HAUS2, Uncharacterized protein, Gallus gallus

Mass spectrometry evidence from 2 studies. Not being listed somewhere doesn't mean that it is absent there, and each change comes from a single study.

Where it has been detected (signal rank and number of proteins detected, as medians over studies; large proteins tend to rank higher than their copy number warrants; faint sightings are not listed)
  DT40 cells  rank 3300 of 6100 (1 study)
  chondrogenic micromass culture  rank 3600 of 5900 (1 study)

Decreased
  chondrogenic micromass cultures from chicken embryonic limb bud chondroprogenitor cells; day 15 vs day 1 of chondrogenic culture: 4.3x (n=3)
  chondrogenic micromass cultures from chicken embryonic limb bud chondroprogenitor cells; day 6 vs day 1 of chondrogenic culture: quantified only in Day 1 (n=3)

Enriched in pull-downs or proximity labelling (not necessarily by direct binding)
  pull-downs of centriolar satellites from sucrose gradient fractions of chicken DT40 cells expressing PCM1-GFP; anti-GFP pull-down of PCM1-GFP vs IgG control pull-down: quantified only in anti-GFP PCM1 (n=5)
  pull-downs of centriolar satellites from sucrose gradient fractions of chicken STIL knockout DT40 cells expressing PCM1-GFP; anti-GFP pull-down of PCM1-GFP vs IgG control pull-down, in STIL knockout cells: quantified only in anti-GFP PCM1 (n=4)
  pull-downs of centriolar satellites from sucrose gradient fractions of chicken CEP152 knockout DT40 cells expressing PCM1-GFP; anti-GFP pull-down of PCM1-GFP vs IgG control pull-down, in CEP152 knockout cells: quantified only in anti-GFP PCM1 (n=3)